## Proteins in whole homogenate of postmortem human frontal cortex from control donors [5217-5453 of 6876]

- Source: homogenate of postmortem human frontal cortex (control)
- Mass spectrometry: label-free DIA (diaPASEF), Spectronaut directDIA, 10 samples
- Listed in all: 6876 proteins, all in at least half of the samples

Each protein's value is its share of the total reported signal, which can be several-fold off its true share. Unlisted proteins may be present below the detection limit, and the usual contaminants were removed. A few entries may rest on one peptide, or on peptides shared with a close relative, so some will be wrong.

rank	gene	description	amount (ppm)	seen in
5217	VWA8	von Willebrand factor A domain-containing protein 8	6.4	10/10
5218	RPP38	Ribonuclease P protein subunit p38	6.4	8/10
5219	TSC1	Hamartin	6.4	9/10
5220	UCK1	Uridine-cytidine kinase 1	6.4	9/10
5221	MLF1	Myeloid leukemia factor 1	6.4	8/10
5222	SORCS1	VPS10 domain-containing receptor SorCS1	6.4	10/10
5223	LIMD2	LIM domain-containing protein 2	6.4	10/10
5224	PDCL3	Phosducin-like protein 3	6.4	10/10
5225	LPAR1	Lysophosphatidic acid receptor 1	6.4	10/10
5226	FBL	rRNA 2'-O-methyltransferase fibrillarin	6.4	9/10
5227	RALGAPB	Ral GTPase-activating protein subunit beta	6.4	10/10
5228	ZMPSTE24	CAAX prenyl protease 1 homolog	6.4	10/10
5229	BICD1	Protein bicaudal D homolog 1	6.4	9/10
5230	AADAT	Kynurenine/alpha-aminoadipate aminotransferase, mitochondrial	6.4	9/10
5231	GGT5	Glutathione hydrolase 5 proenzyme	6.4	10/10
5232	SRPRA	Signal recognition particle receptor subunit alpha	6.4	9/10
5233	CFI	Complement factor I	6.4	10/10
5234	UBE2H	Ubiquitin-conjugating enzyme E2 H	6.4	8/10
5235	UNC119	Protein unc-119 homolog A	6.4	8/10
5236	WDR6	tRNA (34-2'-O)-methyltransferase regulator WDR6	6.4	9/10
5237	ASPHD2	Aspartate beta-hydroxylase domain-containing protein 2	6.4	9/10
5238	BMP2K	BMP-2-inducible protein kinase	6.4	10/10
5239	CACNA1A	Voltage-dependent P/Q-type calcium channel subunit alpha-1A	6.4	10/10
5240	GRK6	G protein-coupled receptor kinase 6	6.4	10/10
5241	CLNS1A	Methylosome subunit pICln	6.3	7/10
5242	GFM2	Ribosome-releasing factor 2, mitochondrial	6.3	5/10
5243	GRIA3	Glutamate receptor 3	6.3	9/10
5244	TRUB1	Pseudouridylate synthase TRUB1	6.3	9/10
5245	PODXL	Podocalyxin	6.3	10/10
5246	TM7SF2	Delta(14)-sterol reductase TM7SF2	6.3	10/10
5247	GBF1	Golgi-specific brefeldin A-resistance guanine nucleotide exchange factor 1	6.3	10/10
5248	NUBP1	Cytosolic Fe-S cluster assembly factor NUBP1	6.3	10/10
5249	CDK5RAP3	CDK5 regulatory subunit-associated protein 3	6.3	10/10
5250	AGPS	Alkyldihydroxyacetonephosphate synthase, peroxisomal	6.3	10/10
5251	SLC4A8	Electroneutral sodium bicarbonate exchanger 1	6.3	9/10
5252	TTC38	Tetratricopeptide repeat protein 38	6.3	9/10
5253	ZFYVE1	Zinc finger FYVE domain-containing protein 1	6.3	10/10
5254	POMGNT2	Protein O-linked-mannose beta-1,4-N-acetylglucosaminyltransferase 2	6.3	9/10
5255	IMP3	U3 small nucleolar ribonucleoprotein protein IMP3	6.3	9/10
5256	MOB3A	MOB kinase activator 3A	6.3	7/10
5257	NT5C1A	Cytosolic 5'-nucleotidase 1A	6.3	10/10
5258	KIFAP3	Kinesin-associated protein 3	6.3	10/10
5259	PPP1R3D	Protein phosphatase 1 regulatory subunit 3D	6.3	9/10
5260	NDFIP1	NEDD4 family-interacting protein 1	6.3	10/10
5261	VAMP5	Vesicle-associated membrane protein 5	6.3	9/10
5262	FLRT2	Leucine-rich repeat transmembrane protein FLRT2	6.3	9/10
5263	CERS1	Ceramide synthase 1	6.3	10/10
5264	ST3GAL6	Type 2 lactosamine alpha-2,3-sialyltransferase	6.3	9/10
5265	APBB1	Amyloid beta precursor protein binding family B member 1	6.3	10/10
5266	FDX1	Adrenodoxin, mitochondrial	6.3	7/10
5267	CLCN7	H(+)/Cl(-) exchange transporter 7	6.3	9/10
5268	ABCB10	ATP-binding cassette sub-family B member 10, mitochondrial	6.3	8/10
5269	LRFN2	Leucine-rich repeat and fibronectin type-III domain-containing protein 2	6.3	10/10
5270	SF3B5	Splicing factor 3B subunit 5	6.3	9/10
5271	LMO3	LIM domain only protein 3	6.3	9/10
5272	GNA12	Guanine nucleotide-binding protein subunit alpha-12	6.3	9/10
5273	BNIP2	BCL2/adenovirus E1B 19 kDa protein-interacting protein 2	6.2	5/10
5274	CTTNBP2NL	CTTNBP2 N-terminal-like protein	6.2	10/10
5275	CREG2	Protein CREG2	6.2	10/10
5276	AKT1S1	Proline-rich AKT1 substrate 1	6.2	10/10
5277	PNMA2	Paraneoplastic antigen Ma2	6.2	9/10
5278	HAAO	3-hydroxyanthranilate 3,4-dioxygenase	6.2	9/10
5279	AMN1	Protein AMN1 homolog	6.2	9/10
5280	FDFT1	Squalene synthase	6.2	10/10
5281	AGTPBP1	Cytosolic carboxypeptidase 1	6.2	10/10
5282	RGS14	Regulator of G-protein signaling 14	6.2	9/10
5283	ITCH	E3 ubiquitin-protein ligase Itchy homolog	6.2	10/10
5284	FAM168B	Myelin-associated neurite-outgrowth inhibitor	6.2	10/10
5285	SFRP1	Secreted frizzled-related protein 1	6.2	8/10
5286	IGFBP6	Insulin-like growth factor-binding protein 6	6.2	9/10
5287	PECAM1	Platelet endothelial cell adhesion molecule	6.2	9/10
5288	NYAP2	Neuronal tyrosine-phosphorylated phosphoinositide-3-kinase adapter 2	6.2	10/10
5289	ZC3HAV1	Zinc finger CCCH-type antiviral protein 1	6.2	10/10
5290	PKN1	Serine/threonine-protein kinase N1	6.2	10/10
5291	THOC2	THO complex subunit 2	6.2	9/10
5292	SHC1	SHC-transforming protein 1	6.2	9/10
5293	COQ8A	Atypical kinase COQ8A, mitochondrial	6.1	8/10
5294	DCUN1D3	DCN1-like protein 3	6.1	8/10
5295	BORCS6	BLOC-1-related complex subunit 6	6.1	10/10
5296	NPRL3	GATOR1 complex protein NPRL3	6.1	9/10
5297	PLEKHA5	Pleckstrin homology domain-containing family A member 5	6.1	9/10
5298	NAV1	Neuron navigator 1	6.1	10/10
5299	ATG9A	Autophagy-related protein 9A	6.1	10/10
5300	NFYC	Nuclear transcription factor Y subunit gamma	6.1	9/10
5301	DHX57	Putative ATP-dependent RNA helicase DHX57	6.1	9/10
5302	CDC27	Cell division cycle protein 27 homolog	6.1	9/10
5303	XPC	DNA repair protein complementing XP-C cells	6.1	9/10
5304	NHSL2	NHS-like protein 2	6.1	9/10
5305	TPGS1	Tubulin polyglutamylase complex subunit 1	6.1	9/10
5306	DOCK11	Dedicator of cytokinesis protein 11	6.1	9/10
5307	LAMA2	Laminin subunit alpha-2	6.1	10/10
5308	SMARCA4	SWI/SNF-related matrix-associated actin-dependent regulator of chromatin subfamily A member 4	6.1	10/10
5309	PRPF40B	Pre-mRNA-processing factor 40 homolog B	6.1	8/10
5310	SCN1B	Sodium channel regulatory subunit beta-1	6.1	9/10
5311	SRXN1	Sulfiredoxin-1	6.1	9/10
5312	GYG2	Glycogenin-2	6.1	9/10
5313	CFP	Properdin	6.1	8/10
5314	IGKV1-17	Immunoglobulin kappa variable 1-17	6.1	8/10
5315	SYTL4	Synaptotagmin-like protein 4	6.1	8/10
5316	ALG5	Dolichyl-phosphate beta-glucosyltransferase	6.1	6/10
5317	EHBP1	EH domain-binding protein 1	6.1	10/10
5318	TMEM47	Transmembrane protein 47	6.1	9/10
5319	MEPCE	7SK snRNA methylphosphate capping enzyme	6.1	9/10
5320	COX7B	Cytochrome c oxidase subunit 7B, mitochondrial	6.1	6/10
5321	FGFR1OP2	FGFR1 oncogene partner 2	6.1	9/10
5322	ZW10	Centromere/kinetochore protein zw10 homolog	6	10/10
5323	RPE	Ribulose-phosphate 3-epimerase	6	10/10
5324	FCHO2	F-BAR domain only protein 2	6	8/10
5325	ARFGEF1	Brefeldin A-inhibited guanine nucleotide-exchange protein 1	6	10/10
5326	ERGIC1	Endoplasmic reticulum-Golgi intermediate compartment protein 1	6	8/10
5327	CCDC47	PAT complex subunit CCDC47	6	10/10
5328	DFFA	DNA fragmentation factor subunit alpha	6	10/10
5329	UBR3	E3 ubiquitin-protein ligase UBR3	6	10/10
5330	MRPS21	Small ribosomal subunit protein bS21m	6	9/10
5331	CRABP2	Cellular retinoic acid-binding protein 2	6	9/10
5332	SERGEF	Secretion-regulating guanine nucleotide exchange factor	6	8/10
5333	OTULIN	Ubiquitin thioesterase otulin	6	8/10
5334	RAB15	Ras-related protein Rab-15	6	9/10
5335	IFIT1	Antiviral innate immune response effector IFIT1	6	10/10
5336	ARHGAP39	Rho GTPase-activating protein 39	6	10/10
5337	CLN5	Bis(monoacylglycero)phosphate synthase CLN5	6	10/10
5338	ADPRHL1	Inactive ADP-ribosyltransferase ARH2	6	8/10
5339	PRP4K	Serine/threonine-protein kinase PRP4 homolog	6	9/10
5340	PLA2G6	85/88 kDa calcium-independent phospholipase A2	6	10/10
5341	MDGA2	MAM domain-containing glycosylphosphatidylinositol anchor protein 2	6	9/10
5342	MAP9	Microtubule-associated protein 9	6	9/10
5343	SNX8	Sorting nexin-8	6	10/10
5344	ECSIT	Evolutionarily conserved signaling intermediate in Toll pathway, mitochondrial	6	9/10
5345	ZNF385A	Zinc finger protein 385A	6	9/10
5346	PIK3CD	Phosphatidylinositol 4,5-bisphosphate 3-kinase catalytic subunit delta isoform	6	10/10
5347	MRI1	Methylthioribose-1-phosphate isomerase	6	10/10
5348	PNMA6A	Paraneoplastic antigen-like protein 6A	6	8/10
5349	TUBGCP3	Gamma-tubulin complex component 3	6	10/10
5350	TSPYL4	Testis-specific Y-encoded-like protein 4	6	10/10
5351	FAM171A1	Protein FAM171A1	6	9/10
5352	PRKCZ	Protein kinase C zeta type	6	9/10
5353	CSTF2	Cleavage stimulation factor subunit 2	5.9	7/10
5354	PCNX3	Pecanex-like protein 3	5.9	7/10
5355	FAS	Tumor necrosis factor receptor superfamily member 6	5.9	10/10
5356	IFT25	Intraflagellar transport protein 25 homolog	5.9	10/10
5357	RBM26	RNA-binding protein 26	5.9	10/10
5358	KDM3B	Lysine-specific demethylase 3B	5.9	8/10
5359	THOC3	THO complex subunit 3	5.9	8/10
5360	BTBD2	BTB/POZ domain-containing protein 2	5.9	9/10
5361	APC	Adenomatous polyposis coli protein	5.9	10/10
5362	SLC29A1	Equilibrative nucleoside transporter 1	5.9	10/10
5363	EPS15	Epidermal growth factor receptor substrate 15	5.9	10/10
5364	CALCOCO1	Calcium-binding and coiled-coil domain-containing protein 1	5.9	10/10
5365	TMX3	Protein disulfide-isomerase TMX3	5.9	10/10
5366	PLCG2	1-phosphatidylinositol 4,5-bisphosphate phosphodiesterase gamma-2	5.9	10/10
5367	FBXL2	F-box/LRR-repeat protein 2	5.9	7/10
5368	EEIG1	Early estrogen-induced gene 1 protein	5.9	9/10
5369	TMED2	Transmembrane emp24 domain-containing protein 2	5.9	9/10
5370	SVIL	Supervillin	5.9	7/10
5371	NUP50	Nuclear pore complex protein Nup50	5.9	10/10
5372	DGKZ	Diacylglycerol kinase zeta	5.9	10/10
5373	METTL14	N(6)-adenosine-methyltransferase non-catalytic subunit METTL14	5.9	9/10
5374	MTHFD2L	Bifunctional methylenetetrahydrofolate dehydrogenase/cyclohydrolase 2, mitochondrial	5.9	9/10
5375	GRIA1	Glutamate receptor 1	5.9	9/10
5376	NBAS	NBAS subunit of NRZ tethering complex	5.9	10/10
5377	DGKQ	Diacylglycerol kinase theta	5.9	10/10
5378	LSM1	U6 snRNA-associated Sm-like protein LSm1	5.9	8/10
5379	ZDHHC14	Palmitoyltransferase ZDHHC14	5.9	9/10
5380	ARPP21	cAMP-regulated phosphoprotein 21	5.9	10/10
5381	ISLR2	Immunoglobulin superfamily containing leucine-rich repeat protein 2	5.9	9/10
5382	UBAC1	Ubiquitin-associated domain-containing protein 1	5.8	10/10
5383	TRRAP	Transformation/transcription domain-associated protein	5.8	10/10
5384	RAB3IP	Rab-3A-interacting protein	5.8	10/10
5385	TBRG4	FAST kinase domain-containing protein 4	5.8	8/10
5386	STK10	Serine/threonine-protein kinase 10	5.8	10/10
5387	BACC1	BPTF-associated chromatin complex component 1	5.8	9/10
5388	STAB1	Stabilin-1	5.8	8/10
5389	KCNB1	Potassium voltage-gated channel subfamily B member 1	5.8	8/10
5390	SYTL2	Synaptotagmin-like protein 2	5.8	9/10
5391	PLD2	Phospholipase D2	5.8	9/10
5392	STARD13	StAR-related lipid transfer protein 13	5.8	8/10
5393	CIAO1	Probable cytosolic iron-sulfur protein assembly protein CIAO1	5.8	9/10
5394	EPHB2	Ephrin type-B receptor 2	5.8	10/10
5395	PLEK	Pleckstrin	5.8	10/10
5396	AARS2	Alanine--tRNA ligase, mitochondrial	5.8	9/10
5397	COPE	Coatomer subunit epsilon	5.8	9/10
5398	UNC5C	Netrin receptor UNC5C	5.8	9/10
5399	LRRC14	Leucine-rich repeat-containing protein 14	5.8	9/10
5400	IMPDH1	Inosine-5'-monophosphate dehydrogenase 1	5.8	8/10
5401	MRPL11	Large ribosomal subunit protein uL11m	5.8	10/10
5402	APOL1	Apolipoprotein L1	5.8	8/10
5403	USP4	Ubiquitin carboxyl-terminal hydrolase 4	5.8	10/10
5404	C1QL3	Complement C1q-like protein 3	5.8	9/10
5405	OXNAD1	Oxidoreductase NAD-binding domain-containing protein 1	5.8	10/10
5406	IGKV1-8	Immunoglobulin kappa variable 1-8	5.7	8/10
5407	AFAP1L2	Actin filament-associated protein 1-like 2	5.7	9/10
5408	CDK18	Cyclin-dependent kinase 18	5.7	9/10
5409	LRFN5	Leucine-rich repeat and fibronectin type-III domain-containing protein 5	5.7	10/10
5410	ANGPTL4	Angiopoietin-related protein 4	5.7	7/10
5411	PLEKHF1	Pleckstrin homology domain-containing family F member 1	5.7	9/10
5412	NRP2	Neuropilin-2	5.7	10/10
5413	PDLIM4	PDZ and LIM domain protein 4	5.7	10/10
5414	HDAC4	Histone deacetylase 4	5.7	10/10
5415	TBL1XR1	F-box-like/WD repeat-containing protein TBL1XR1	5.7	10/10
5416	KCNA2	Potassium voltage-gated channel subfamily A member 2	5.7	10/10
5417	MAP3K5	Mitogen-activated protein kinase kinase kinase 5	5.7	9/10
5418	OTUD4	OTU domain-containing protein 4	5.7	10/10
5419	GPKOW	G-patch domain and KOW motifs-containing protein	5.7	10/10
5420	RUFY1	RUN and FYVE domain-containing protein 1	5.7	9/10
5421	CCDC134	Coiled-coil domain-containing protein 134	5.7	8/10
5422	SGCB	Beta-sarcoglycan	5.7	8/10
5423	SEL1L	Protein sel-1 homolog 1	5.7	9/10
5424	VEPH1	Ventricular zone-expressed PH domain-containing protein homolog 1	5.7	6/10
5425	SPTA1	Spectrin alpha chain, erythrocytic 1	5.7	10/10
5426	ZNF346	Zinc finger protein 346	5.7	10/10
5427	EMC1	ER membrane protein complex subunit 1	5.7	9/10
5428	MSTO1	Protein misato homolog 1	5.7	9/10
5429	CDK5R1	Cyclin-dependent kinase 5 activator 1	5.7	9/10
5430	CDA	Cytidine deaminase	5.6	8/10
5431	IGHV3-13	Immunoglobulin heavy variable 3-13	5.6	5/10
5432	GRID1	Glutamate receptor ionotropic, delta-1	5.6	9/10
5433	HCN1	Potassium/sodium hyperpolarization-activated cyclic nucleotide-gated channel 1	5.6	9/10
5434	ENTPD3	Ectonucleoside triphosphate diphosphohydrolase 3	5.6	9/10
5435	MDGA1	MAM domain-containing glycosylphosphatidylinositol anchor protein 1	5.6	7/10
5436	SLMAP	Sarcolemmal membrane-associated protein	5.6	8/10
5437	TMEM258	Dolichyl-diphosphooligosaccharide--protein glycosyltransferase subunit TMEM258	5.6	6/10
5438	TUBGCP4	Gamma-tubulin complex component 4	5.6	10/10
5439	CDK11B	Cyclin-dependent kinase 11B	5.6	10/10
5440	ALDOB	Fructose-bisphosphate aldolase B	5.6	7/10
5441	POTEKP	Putative beta-actin-like protein 3	5.6	8/10
5442	AP3S2	AP-3 complex subunit sigma-2	5.6	8/10
5443	SLITRK2	SLIT and NTRK-like protein 2	5.6	7/10
5444	PHLDA1	Pleckstrin homology-like domain family A member 1	5.6	6/10
5445	PDE4B	3',5'-cyclic-AMP phosphodiesterase 4B	5.6	9/10
5446	MGRN1	E3 ubiquitin-protein ligase MGRN1	5.6	9/10
5447	EIF1B	Eukaryotic translation initiation factor 1b	5.6	10/10
5448	SMAD4	Mothers against decapentaplegic homolog 4	5.6	7/10
5449	DOCK1	Dedicator of cytokinesis protein 1	5.6	10/10
5450	AP5M1	AP-5 complex subunit mu-1	5.6	8/10
5451	FOLR2	Folate receptor beta	5.6	9/10
5452	ZFYVE16	Zinc finger FYVE domain-containing protein 16	5.6	9/10
5453	UBXN2B	UBX domain-containing protein 2B	5.6	8/10